**Arabidopsis thaliana RDL5 – Probable cysteine protease RDL5**

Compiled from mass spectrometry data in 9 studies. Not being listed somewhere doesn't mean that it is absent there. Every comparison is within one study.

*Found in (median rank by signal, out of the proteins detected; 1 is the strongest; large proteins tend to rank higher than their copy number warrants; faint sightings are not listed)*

- root	no. 1500 of 6200 (4 studies, 1200 to 3900)
- seedling	no. 2400 of 5800 (3 studies, 2100 to 4600)

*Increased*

- nitrogen starvation vs control with nitrogen, in Arabidopsis thaliana Col-0 plants: 4.9× (n=4)
- nitrogen starvation vs control with nitrogen, in atg5 knockout, in Arabidopsis thaliana plants: 5.8× (n=4)
- nitrogen starvation vs control with nitrogen, in atg8 nine-gene mutant, in Arabidopsis thaliana plants: 2.3× (n=4)

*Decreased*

- proUBQ10::sfGFP-MfnG (OMY-producing) vs wild type, in roots of 14-day-old Arabidopsis thaliana seedlings grown on MS Gelzan plates: 1.8× (n=3)
- 150 mM NaCl for 2 days vs untreated, in Col-0, in seedlings of Arabidopsis thaliana Col-0: 2.3× (n=3)
- carbon starvation vs control with carbon, in Arabidopsis thaliana Col-0 plants: 1.7× (n=4)
- carbon starvation vs control with carbon, in atg5 knockout, in Arabidopsis thaliana plants: 4.8× (n=4)
- carbon starvation vs control with carbon, in atg7 knockout, in Arabidopsis thaliana plants: 4.6× (n=4)
- carbon starvation vs control with carbon, in atg8 nine-gene mutant, in Arabidopsis thaliana plants: 3.7× (n=4)